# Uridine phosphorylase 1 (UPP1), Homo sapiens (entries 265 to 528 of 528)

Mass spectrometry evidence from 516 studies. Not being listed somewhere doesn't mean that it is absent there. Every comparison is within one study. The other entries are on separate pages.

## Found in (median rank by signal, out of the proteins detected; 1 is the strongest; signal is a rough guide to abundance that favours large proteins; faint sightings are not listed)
- MDA-MB-231-LM2 cells — #3300 of 5600 (1 study)
- MRC-5 cells (Homo sapiens with Simian adenovirus Y25 with Severe acute respiratory syndrome coronavirus 2) — #3400 of 5900 (1 study)
- choroid plexus organoids — #3500 of 6300 (1 study)
- NT2-D1 cells — #3100 of 4800 (1 study)
- kidney — #3000 of 4500 (1 study)
- QBI-293 cells — #3700 of 7000 (1 study)
- ovarian carcinoma — #3000 of 4400 (1 study)
- liver metastasis — #3800 of 7000 (1 study)
- low-grade serous ovarian carcinoma cell lines — #3300 of 5500 (1 study)
- HCT116 cells — #3800 of 7200 (9 studies, middle half 3300 to 4500)
- lung endothelial cells — #4200 of 8500 (1 study)
- cholangiocytes — #3900 of 7500 (1 study)
- embryonic stem cells — #4100 of 8100 (4 studies, 2900 to 4300)
- MRC-5 cells — #3500 of 5900 (1 study)
- vertebra bone marrow — #3400 of 5400 (1 study)
- retinal pigment epithelium — #3900 of 7100 (1 study)
- colon — #3500 of 5800 (2 studies, 2500 to 4600)
- kidney endothelial cells — #4300 of 8500 (1 study)
- metastatic pancreatic ductal adenocarcinoma tumor — #3900 of 7000 (1 study)
- EA.hy926 cells — #4100 of 7900 (2 studies, 2800 to 5500)
- liver — #3800 of 6700 (2 studies, 3100 to 4500)
- pancreatic cancer cells — #3700 of 6300 (1 study)
- LX-2 cells — #4000 of 7300 (2 studies, 3600 to 4400)
- MEL202 R625G-DEG cells — #4200 of 7900 (1 study)
- LGG275 astrocytoma cells — #3500 of 5300 (1 study)
- synovial membrane — #4000 of 7000 (1 study)
- primary hepatocytes — #3500 of 5400 (2 studies, 3400 to 3600)
- Huh7 cells (Homo sapiens with Severe acute respiratory syndrome coronavirus 2) — #3700 of 5900 (2 studies, 2300 to 5000)
- hepatic stellate cells — #3900 of 6400 (1 study)
- CD4+ CAR-T cells — #3400 of 5100 (1 study)
- KM12L4a cells — #3600 of 5600 (1 study)
- OVCAR-8 cells — #3800 of 6000 (1 study)
- KM12C cells — #4000 of 6800 (1 study)
- OV81.2 cells — #4200 of 7200 (1 study)
- brain microvascular endothelial cells — #3600 of 5300 (3 studies, 2700 to 4400)
- AML blasts — #3500 of 5000 (1 study)
- T47D cells — #3700 of 5600 (1 study)
- fibroblasts (Homo sapiens with human cytomegalovirus) — #4000 of 6600 (1 study)
- colorectal tumor — #5000 of 10000 (1 study)
- BJ-5ta cells — #4000 of 6400 (1 study)
- BT-549 cells — #4200 of 7000 (3 studies, 2800 to 4700)
- RC-K8 cells — #4400 of 7800 (1 study)
- KM12 cells — #4100 of 6700 (1 study)
- articular chondrocytes — #4300 of 7200 (1 study)
- U1 cells (Homo sapiens with Human immunodeficiency virus 1) — #4100 of 6400 (1 study)
- SW1463 cells — #4700 of 8600 (1 study)
- NCI-H660 cells — #4900 of 9500 (1 study)
- renal proximal tubular epithelial cells — #4400 of 7500 (1 study)
- brain endothelial cells — #4700 of 8500 (1 study)
- GSC456 glioblastoma stem cells — #4300 of 7000 (1 study)
- Huh7 cells — #4400 of 7400 (4 studies, 1600 to 5200)
- HAP1 cells — #4600 of 8100 (2 studies, 3600 to 5600)
- SKOV3-IP1 cells — #4100 of 6300 (1 study)
- LS180 cells — #5400 of 11000 (1 study)
- BT-474 cells — #3900 of 5600 (1 study)
- Ishikawa cells — #4300 of 6800 (1 study)
- lung tumor — #4200 of 6600 (3 studies, 2300 to 4500)
- iPSC-derived midbrain progenitor cells — #4200 of 6700 (1 study)
- osteoblasts — #4400 of 7100 (1 study)
- pancreas — #4200 of 6400 (1 study)
- LM2 cells — #4500 of 7400 (1 study)
- renal proximal tubular epithelial cells (Homo sapiens with BK polyomavirus) — #4500 of 7500 (1 study)
- DKFZ-BT66 cells — #4000 of 5700 (1 study)
- giant cell tumor of bone cells — #4500 of 7000 (1 study)
- colon goblet cells — #4400 of 6800 (1 study)
- induced pluripotent stem cells — #4800 of 7900 (8 studies, middle half 4300 to 5000)
- cancer-associated fibroblasts — #4300 of 6400 (1 study)
- Huh7 cells (Homo sapiens with SARS coronavirus) — #4400 of 6500 (1 study)
- dermal fibroblasts — #4400 of 6400 (3 studies, 2500 to 5600)
- colon organoids — #4500 of 6800 (1 study)
- leukemic stem/progenitor cells — #4900 of 7800 (1 study)
- U937 cells — #4400 of 6400 (1 study)
- 1BR3-hTERT cells — #4800 of 7400 (1 study)
- HEK293 Flp-In cells — #5100 of 8400 (1 study)
- pancreatic neuroendocrine neoplasm — #4700 of 7000 (1 study)
- TIG-3 cells — #4600 of 6700 (1 study)
- embryoid bodies — #4800 of 7200 (1 study)
- Caco-2 cells (Homo sapiens with Severe acute respiratory syndrome coronavirus 2) — #4900 of 7400 (1 study)
- HepG2 cells — #5200 of 8200 (3 studies, 4200 to 6400)
- MCF7 cells — #5400 of 8700 (2 studies, 4900 to 5900)
- SK-MEL-147 cells — #5200 of 8000 (1 study)
- ovarian tumor — #5200 of 8100 (2 studies, 5000 to 5500)
- PSN1 cells — #5500 of 8900 (1 study)
- iPSC-derived neural cells — #5400 of 8300 (1 study)
- foreskin fibroblasts — #5000 of 7200 (1 study)
- 293T cells (Homo sapiens with Severe acute respiratory syndrome coronavirus 2) — #5200 of 7600 (1 study)
- 1321N1 cells — #6300 of 11000 (1 study)
- 293T cells — #5300 of 7600 (1 study)
- HEK293T cells — #5600 of 8100 (4 studies, 3500 to 5900)
- mobilized peripheral blood CD34+ cells — #5700 of 8300 (1 study)
- iPSC-derived cardiomyocytes — #6900 of 11000 (1 study)

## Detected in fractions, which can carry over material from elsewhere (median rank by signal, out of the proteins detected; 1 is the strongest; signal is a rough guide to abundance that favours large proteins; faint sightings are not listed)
- RKO cells, culture medium — #280 of 2200 (1 study)
- HT-1197 cells, amyloid fraction — #320 of 1500 (1 study)
- HPDE cells, culture medium — #390 of 2000 (1 study)
- naive pluripotent stem cells, chromatin — #790 of 5600 (1 study)
- H1299 cells, nuclear inclusions — #810 of 3300 (1 study)
- HNSCC cell lines, culture medium — #820 of 3000 (1 study)
- U2OS cells, mitochondrial membranes — #920 of 3600 (1 study)

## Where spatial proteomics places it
- cytosol — U2OS cells, SGBS preadipocytes
- ribosome — CFBE41o- cells

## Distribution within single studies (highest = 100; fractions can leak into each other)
- thyroid cancer cells 100, skin cancer cell lines 96, biliary tract cancer cell lines 89, upper aerodigestive tract cancer cell lines 67, down to prostate cancer cell lines 10
- HCC1937 cells 100, HCC1954 cells 69, HCC70 cells 59, BT-549 cells 35, down to MCF7 cells 20
- HCC1143 cells 100, BT-20 cells 94, HCC38 cells 89, MDA-MB-157 cells 57, down to MCF7 cells 27
- MDA-MB-231 cells 100, MDA-MB-468 cells 83, HCC1937 cells 79, BT-549 cells 60, down to MDA-MB-453 cells 37
- liver sinusoidal endothelial cells 100, Kupffer cells 67, hepatic stellate cells 17
- RKO cells 100, induced pluripotent stem cells 12, HT-29 cells 12
- embryoid bodies 100, embryonic stem cells 74, foreskin fibroblasts 48
- G-361 cells 100, SK-MEL-3 cells 74, RPMI-7951 cells 16, SH-4 cells 13, down to SK-MEL-1 cells 9
- TALL-104 cells 100, COG-LL-356h cells 56, CCRF-CEM cells 44, MN-60 cells 42, down to P30-OHKUBO cells 4
- SU.86.86 cells 100, KYSE-270 cells 14, TT cells 1
- 2102Ep cells 100
- CAL-33 cells 100, SK-N-AS cells 3, Jurkat cells 3, HEK293T cells 2
- U2OS cells 100, RPE1 cells 55, HCT116 cells 22, HEK293T cells 13
- HLE cells 100, SNU-387 cells 91, HLF cells 38, PLC/PRF/5 cells 37, down to Huh7 cells 2
- SK-MEL-2 cells 100, NCI-H2030 cells 72, A431 cells 52, NCI-H1975 cells 46, down to SK-MEL-147 cells 3
- AsPC-1 cells 100, PANC-1 cells 29, SW1990 cells 23, Panc 10.05 cells 12, down to HPAC cells 10
- RKO cells 100, U2OS cells 5, MCF7 cells 1, GAMG cells 1, down to K562 cells 1
- HLE cells 100, SNU-387 cells 90, HLF cells 38, PLC/PRF/5 cells 37, down to Huh7 cells 2
- NCI-H1975 cells culture medium 100, NCI-H23 cells culture medium 21, NCI-H1437 cells culture medium 4
- GIN31 cells membranes 100, GIN8 cells membranes 37, GIN28 cells membranes 30, astrocytes membranes 25
- MCF10A cells 100, MDA-MB-231 cells 91, BT-549 cells 5
- fractions of MDA-MB-231 cells: small extracellular vesicles 100, motile vesicles 25, blebbisomes 24, large extracellular vesicles 23

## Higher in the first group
- riboflavin-deficient vs 1 µM riboflavin medium, 144 h — human A375 melanoma cells — 1.7x (n=5)
- LPS (24 h) vs untreated — differentiated polarized monolayers of human ARPE-19 cells — 1.3x (n=3)
- leukocyte adhesion deficiency vs healthy — purified blood neutrophil granulocytes from humans — 3.6x (n=3)
- paraquat (100 µM, 24 h) vs untreated — primary human brain microvascular endothelial cells — 2x (n=3)
- RS-35d (20 µM, 24 h) vs DMSO vehicle — human BxPC-3 pancreatic ductal adenocarcinoma cells — 3.7x (n=3)
- SARS-CoV-2 infection (24 h) vs mock — human Calu-3 cells — 1.8x (n=3)
- alpha variant SARS-CoV-2 (7 days) vs not infected — human Calu-3 lung adenocarcinoma cells — 1.3x (n=3)
- differentiated cells vs stem cells — differentiated epithelial cells of human colon organoids grown in vitro vs stem cells of human colon organoids grown in vitro — 2.1x (n=3)
- embryoid body differentiation vs undifferentiated stem cells — embryoid bodies differentiated from human HS980 embryonic stem cells vs human HS980 embryonic stem cells — 1.3x (n=3)
- UVA irradiation (7 days) vs unirradiated — primary normal human epidermal keratinocytes (NHEK) expanded in culture — 1.7x (n=3)
- toxic epidermal necrolysis vs healthy skin — pan-cytokeratin-positive keratinocytes laser-microdissected from FFPE skin biopsies of people — quantified only in TEN (n=5)
- YRDC knockdown vs control knockdown, both in high threonine medium — human GSC456 glioblastoma stem cells — 1.7x (n=4)
- conditioned medium from UVA-irradiated NHEK vs from non-irradiated NHEK — human HaCaT keratinocyte cell line — 1.8x (n=7)
- auxin-induced UPF1 depletion (15 h) vs DMSO — human HCT116 cells with auxin-inducible degron-tagged UPF1 — 2x (n=5)
- auxin-induced UPF1 depletion (18 h) vs DMSO — human HCT116 cells with auxin-inducible degron-tagged UPF1 — 3.3x (n=5)
- auxin-induced UPF1 depletion (24 h) vs DMSO — human HCT116 cells with auxin-inducible degron-tagged UPF1 — 4.1x (n=4)
- KRAS G12D vs wild-type KRAS expression — human HEK293 Flp-In T-REx cells with tetracycline-induced KRAS-APEX2 fusion — 2.6x (n=3)
- KRAS G13D vs wild-type KRAS expression — human HEK293 Flp-In T-REx cells with tetracycline-induced KRAS-APEX2 fusion — 4.6x (n=3)
- MRPS27 knockout vs wild type — human HEK293 cells — 1.8x (n=4)
- ATP5F1B knockout vs wild type — human HEK293 cells — quantified only in ATP5F1B KO (n=3)
- SDHA knockout vs control — human HEK293 cells — 3.8x (n=3)
- hypoxia (1% O2, 1 week) vs normoxia (21% O2) — human HEK293 wild-type cells — 3.2x (n=3)
- doxycycline-induced SPG7 E409Q vs uninduced (DMSO) — human HEK cells with inducible His-tagged SPG7 — 1.9x (n=5)
- NDUFB10 knockout vs wild type — human HEK293T cells — 1.5x (n=3)
- 10 µM tebufenpyrad vs DMSO, 24 h — differentiated human HepaRG liver cells — 2x (n=3)
- HNF4A DNA-binding domain deletion vs wild type, at day 9 — hepatic progenitor cells (day 9 of differentiation) derived from human embryonic stem cells — 1.7x (n=4)
- HNF4A DNA-binding domain deletion vs wild type, at day 16 — immature hepatocytes (day 16 of differentiation) derived from human embryonic stem cells — 2.2x (n=4)
- serum-free substitute vs fetal bovine serum at seeding, 1 week culture — 3D spheroids of primary human hepatocytes — 2.4x (n=4)
- serum-free substitute vs fetal bovine serum at seeding, 2 weeks culture — 3D spheroids of primary human hepatocytes — quantified only in Serum-free week 2 (n=4)
- venetoclax-azacitidine resistant subline vs parental — human HL-60 acute myeloid leukemia cells — quantified only in resistant (n=4)
- PHD2 and GSTP1 double knockout vs control — human HT29 colorectal cancer cells — 3.5x (n=3)
- SARS-CoV infection (24 h) vs mock — human Huh7 hepatoma cells — 1.6x (n=3)
- SARS-CoV infection (48 h) vs mock — human Huh7 hepatoma cells — 1.5x (n=3)
- hydrogen peroxide (2 h, lysed 24 h later) vs untreated — proliferative early-passage human IMR90 lung fibroblasts — 2x (n=3)
- iPSC-derived endothelial cells (day 21) vs undifferentiated iPSCs — human iPSC-derived endothelial cells vs human induced pluripotent stem cells — 4x (n=3)
- LPS (24 h) vs unstimulated — human iPSC-derived macrophages (KOLF2 line) differentiated in culture — 1.7x (n=3)
- day 4 of differentiation vs day 0 iPSCs — human Ff-I01 iPSCs differentiated into hepatocyte-like cells in 2D culture — 4x (n=2)
- day 7 of differentiation vs day 0 iPSCs — human Ff-I01 iPSCs differentiated into hepatocyte-like cells in 2D culture — 2.4x (n=3)
- day 9 of differentiation vs day 0 iPSCs — human Ff-I01 iPSCs differentiated into hepatocyte-like cells in 2D culture — 1.7x (n=3)
- apical-out suspension culture vs Matrigel culture, both in differentiation medium for 6 days — human jejunal enteroids derived from adult stem cells — 3.3x (n=4)
- erdafitinib-resistant vs parental — human JMSU1 bladder cancer cells — 12x (n=3)
- 50 µM forskolin (24 h) vs ethanol solvent control — human KGN granulosa tumor cells — 2.9x (n=3)
- chromophobe renal cell carcinoma tumour vs adjacent healthy kidney tissue — adjacent non-tumour kidney tissue from patients with chromophobe renal cell carcinoma — quantified only in chRCC tumour (n=10)
- TR-57 (150 nM, 48 h) vs DMSO vehicle — human MDA-MB-231 triple-negative breast cancer cells — 1.8x (n=11)
- radioresistant vs parental (radiosensitive) — human MDA-MB-231 triple-negative breast cancer cells — 1.7x (n=3)
- M1 polarization (LPS + IFN-gamma) vs M2 polarization (IL-4 + IL-13) — in vitro polarized macrophages derived from blood monocytes of healthy donors — 4.9x (n=3)
- CAF-induced MDSC vs immature dendritic cells — monocyte-derived myeloid cells from healthy human blood donors — 2.2x (n=3)
- IFN-γ (48 h) vs no IFN-γ, both with PTP4A1 siRNA — human NCI-H1944 lung adenocarcinoma cells — 1.4x (n=3)
- CDS2 knockout vs control sgRNA — human NCI-H2030 lung cancer cells — 1.8x (n=4)
- radioresistant OE33R vs parental radiosensitive OE33P — human OE33 oesophageal adenocarcinoma cells — 2.6x (n=4)
- doxycycline-induced CDS2 knockout vs DMSO vehicle — human OMM2.5 uveal melanoma cells expressing Cas9 with a doxycycline-inducible CDS2 sgRNA — 2.6x (n=3)
- day 59 duct-like organoids vs day 13 pancreatic progenitors — pancreatic cells differentiated in vitro from human embryonic stem cell line HUES8 — 2x (n=3)
- 5 uM brequinar (7 days) vs DMSO — human PaTu-8902 pancreatic cancer cells — 3.3x (n=3)
- PC3 prostate cancer cells vs benign RWPE-1 cells, both in MEM — human PC3 prostate cancer cells vs human RWPE-1 benign prostate epithelial cells — 7.1x (n=3)
- compound T (48 h) vs DMSO — human PC3 cells — 2.2x (n=3)
- cisplatin-induced drug-resistant cells vs parental — single human PC3 prostate cancer cells — 2.2x (n=72)
- β-boswellic acid (50 µM, 48 h) vs untreated — human PC-3 prostate cancer cells — 1.5x (n=3)
- 12 h after enzymatic dissociation vs undissociated monolayer — human induced pluripotent stem cell-derived retinal pigment epithelium monolayers — 1.8x (n=3)
- 48 h after enzymatic dissociation vs undissociated monolayer — human induced pluripotent stem cell-derived retinal pigment epithelium monolayers — 2.7x (n=3)
- differentiation for 10 days vs undifferentiated, wild type — human SH-SY5Y neuroblastoma cells — 6.1x (n=3)
- CDS2 knockout vs control sgRNA — human SK-MEL-2 melanoma cells — 1.7x (n=4)
- MZ1-resistant vs parental — human SUM159 breast cancer cells — 1.6x (n=4)
- hypoxia vs normoxia, both at pH 6.4 — human SW1222 colorectal cancer cells — 3.8x (n=3)
- SW620 vs SW480 cells — human SW620 colorectal adenocarcinoma cells vs human SW480 colorectal adenocarcinoma cells — 1.5x (n=3)
- BAP1 overexpression vs control, after syncytiotrophoblast differentiation — syncytiotrophoblasts differentiated in culture from human trophoblast stem cells — 2x (n=3)
- GPX1 shRNA knockdown vs non-targeting control shRNA — human T-5H-FC#1 myxoid liposarcoma model cells transduced with lentiviral shRNA, grown as adherent monolayer cultures — 1.9x (n=3)
- PMA-differentiated M0 macrophages vs undifferentiated THP-1 monocytes — PMA-differentiated human THP-1 macrophages vs human THP-1 cells — quantified only in M0 (n=3)
- BAP1 overexpression vs control — trophoblast organoids derived from human trophoblast stem cells — 1.8x (n=3)
- prostratin vs untreated — human U1 promonocytic cells latently infected with HIV-1 — 5.3x (n=3)
- DON vs untreated — human U1 promonocytic cells latently infected with HIV-1 — 1.4x (n=3)
- DON plus prostratin vs untreated — human U1 promonocytic cells latently infected with HIV-1 — 2.4x (n=3)
- H2O2 (60 min) vs untreated — chromatin fraction of human U2OS cells — 4.7x (n=4)
- IFN-γ (24 h) vs untreated control at 24 h — human U-2 OS osteosarcoma cells — 5x (n=3)

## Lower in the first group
- BRAF-inhibitor-resistant A375R vs parental A375, both DMSO-treated — BRAF-inhibitor-resistant human A375R melanoma cells selected with PLX4032 vs human A375 melanoma cells — 2.2x (n=4)
- BT-549 triple-negative breast cancer cells vs non-tumorigenic MCF-10A cells — human BT-549 breast cancer cells vs human MCF-10A breast epithelial cells — 13x (n=9)
- 14 days of differentiation (PBS) vs undifferentiated — human neural stem cells differentiated in culture for 14 days vs human neural stem cells in culture — 6.3x (n=3)
- 30 days of differentiation vs undifferentiated stem cells — human neocortex-derived neuroepithelial stem cell cultures — 3.1x (n=3)
- 60 days of differentiation vs undifferentiated stem cells — human neocortex-derived neuroepithelial stem cell cultures — 4.3x (n=3)
- 90 days of differentiation vs undifferentiated stem cells — human neocortex-derived neuroepithelial stem cell cultures — 5.2x (n=3)
- 120 days of differentiation vs undifferentiated stem cells — human neocortex-derived neuroepithelial stem cell cultures — 5.3x (n=2)
- gefitinib-resistant HCC827/GR vs parental HCC827 — human HCC827 lung adenocarcinoma cells — 4.3x (n=3)
- BRG1 knockout after 8 months vs early time point — human HCT116 colorectal cancer cells — 1.5x (n=2)
- indisulam (24 h) vs DMSO — human HCT116 cells — 2x (n=6)
- testosterone, follistatin and myokine cocktail combined vs untreated — human embryonic stem cell-derived skeletal muscle myotubes (GENEA016 line) differentiated in culture — 2.1x (n=3)
- follistatin vs untreated — human embryonic stem cell-derived skeletal muscle myotubes (GENEA016 line) differentiated in culture — 2x (n=3)
- day 1 vs day 0 of neuronal differentiation — H9 human embryonic stem cells differentiating into induced neurons by NGN2 induction — 1.7x (n=2)
- day 2 vs day 0 of neuronal differentiation — H9 human embryonic stem cells differentiating into induced neurons by NGN2 induction — 3x (n=2)
- day 4 vs day 0 of neuronal differentiation — H9 human embryonic stem cells differentiating into induced neurons by NGN2 induction — 4.5x (n=2)
- day 6 vs day 0 of neuronal differentiation — H9 human embryonic stem cells differentiating into induced neurons by NGN2 induction — 6.9x (n=2); this study has 3 more such comparisons
- day 7 of neuronal induction vs undifferentiated iPSCs — human iPSC-derived cells carrying doxycycline-inducible NGN2, cultured feeder-free — 1.8x (n=3)
- day 14 of neuronal induction vs undifferentiated iPSCs — human iPSC-derived cells carrying doxycycline-inducible NGN2, cultured feeder-free — 2.1x (n=3)
- day 3 of neuronal differentiation vs undifferentiated iPSCs — human KOLF2.1J iPSCs differentiated into neurons in culture — 2.6x (n=5)
- day 7 of neuronal differentiation vs undifferentiated iPSCs — human KOLF2.1J iPSCs differentiated into neurons in culture — 5.6x (n=5)
- day 10 of neuronal differentiation vs undifferentiated iPSCs — human KOLF2.1J iPSCs differentiated into neurons in culture — 5.4x (n=5)
- day 14 of neuronal differentiation vs undifferentiated iPSCs — human KOLF2.1J iPSCs differentiated into neurons in culture — 4.8x (n=5)
- day 21 of neuronal differentiation vs undifferentiated iPSCs — human KOLF2.1J iPSCs differentiated into neurons in culture — 6.2x (n=5)
- day 13 of differentiation vs day 0 iPSCs — human Ff-I01 iPSCs differentiated into hepatocyte-like cells in 2D culture — 1.5x (n=3)
- day 17 of differentiation vs day 0 iPSCs — human Ff-I01 iPSCs differentiated into hepatocyte-like cells in 2D culture — 1.8x (n=2)
- chronic BRAF-inhibitor resistant vs parental, both DMSO-treated — human K029A melanoma cells — 4.4x (n=3)
- squamous cell carcinoma vs adenocarcinoma — early-stage non-small cell lung cancer tumours — 1.4x (n=32)
- large cell neuroendocrine carcinoma vs adenocarcinoma — early-stage non-small cell lung cancer tumours — 1.5x (n=10)
- A-83-01 vs no inhibitor, both with TGFb — human LX2 hepatic stellate cells — 1.6x (n=3)
- TGF-β1 (10 days) vs untreated — human MCF10A cells — 1.5x (n=2)
- PLXNB2 siRNA knockdown vs control siRNA, both as clusters — human MDA-MB-231 breast cancer cells — 1.9x (n=3)
- cisplatin-resistant vs cisplatin-sensitive — human MDA-MB-231 triple-negative breast cancer cells — 2.1x (n=3)
- cisplatin-resistant vs cisplatin-sensitive — human MDA-MB-231 triple-negative breast cancer cells — 1.6x (n=3)
- JNJ-64619178 plus indisulam (96 h) vs DMSO — human PSN1 pancreatic cancer cells — 2.2x (n=8)
- day 3 vs day 0 of neuronal induction, 2D culture — human ReNcell neural stem cells differentiated into neurons — 1.4x (n=2)
- day 8 vs day 0 of neuronal induction, 2D culture — human ReNcell neural stem cells differentiated into neurons — 1.4x (n=2)
- day 3 vs day 0 of neuronal induction, 3D culture — human ReNcell neural stem cells differentiated into neurons — 1.4x (n=2)
- day 8 vs day 0 of neuronal induction, 3D culture — human ReNcell neural stem cells differentiated into neurons — 1.4x (n=2)
- day 18 vs day 0 of neuronal induction, 3D culture — human ReNcell neural stem cells differentiated into neurons — 1.4x (n=2)
- palbociclib 6 days vs 2 days — human RPE1 cells arrested in G1 with palbociclib — 1.7x (n=3)
- enlarged cells vs contact-inhibited cells, both in palbociclib for 6 days — human RPE1 cells arrested in G1 with palbociclib — 3x (n=3)
- KSFM vs MEM culture medium in RWPE-1 cells — human RWPE-1 benign prostate epithelial cells — 1.7x (n=3)
- rosiglitazone vs DMSO (4 days) — in vitro differentiated human SGBS adipocytes — 1.9x (n=4)
- 10 µM TBBPS vs DMSO (4 days) — in vitro differentiated human SGBS adipocytes — 2.2x (n=4)
- 10 µM TCBPS vs DMSO (4 days) — in vitro differentiated human SGBS adipocytes — 1.6x (n=4)
- rosiglitazone vs DMSO (8 days) — in vitro differentiated human SGBS adipocytes — 2.1x (n=3); this study has 2 more such comparisons
- 4 days vs 0 min of differentiation — human pluripotent stem cells differentiating into cerebral organoids — 1.5x (n=4)
- 8 days vs 0 min of differentiation — human pluripotent stem cells differentiating into cerebral organoids — 1.5x (n=4)
- Pladienolide B (1.5 nM, 48 h) vs untreated — human SW620 colorectal adenocarcinoma cells — 1.3x (n=3)
- chronic vs acute stimulation at day 8 — in vitro stimulated primary human T cells — 2x (n=3)
- 2% DMSO vs N2B27 medium without DMSO — human naive pluripotent stem cells differentiated in 2D culture toward trophectoderm — 2.3x
- temozolomide for 6 days vs untreated — human U251 glioblastoma cells under continuous temozolomide treatment — 1.6x (n=5)

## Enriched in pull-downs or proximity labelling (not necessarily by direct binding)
- PARP1-GFP pull-down vs GFP alone, both UV-C irradiated — anti-GFP pull-downs from human U2OS (FRT) cells expressing GFP-tagged proteins — 2.4x (n=4)

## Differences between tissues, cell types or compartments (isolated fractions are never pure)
- embryonal carcinoma cells vs foreskin fibroblasts — Homo sapiens — quantified only in EC cells (n=3)
- blood outgrowth endothelial cells vs umbilical vein endothelial cells, both untreated — Homo sapiens — 2.3x higher (n=3)
- immune-enriched vs tumor-enriched cellular neighborhood — archival FFPE triple-negative breast cancer tissue, laser-microdissected cellular neighborhoods — 3.1x higher (n=4)
- nucleus vs cytosol, resting cells — Homo sapiens CD4+ T cells — 3.8x lower (n=3)
- membrane/organelle fraction vs cytosol, resting cells — Homo sapiens CD4+ T cells — 3.1x lower (n=3)
- cultured fibroblasts vs cultured keratinocytes — Homo sapiens — 14x lower (n=5)
- fibroblastic foci vs IPF alveoli — laser-capture microdissected formalin-fixed lung tissue from humans — 16x higher (n=12)
- foreskin fibroblasts vs HS980 embryonic stem cells — Homo sapiens — 1.5x lower (n=3)
- nuclear fraction vs cytoplasmic fraction — Homo sapiens HEK293F cells — 1.6x higher (n=4)
- HLE cells vs PH5CH hepatocytes — Homo sapiens — 6.2x higher (n=3)
- HUVECs vs iPSCs — Homo sapiens — 4.9x higher (n=3)
- low-density vs normal-density neutrophils, both from G-CSF-treated donors — Homo sapiens — 3.3x lower (n=6)
- MoVes vs small EVs — extracellular vesicles from human MDA-MB-231 breast cancer cells — 3.8x lower (n=3)
- RKO cells vs iPSCs — Homo sapiens — 8.2x higher (n=3)

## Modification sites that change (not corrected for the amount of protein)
- K54 acetylation (Q16831): HDAC3 knockout with catalytically inactive HDAC3 vs wild type — human HAP1 cells — 1.6x higher (n=3)
- S61 phosphorylation (Q16831): cisplatin for 24 h vs untreated, V5 control cells — human OVCAR5 ovarian cancer cells — quantified only in V5 cisplatin 24h (n=4)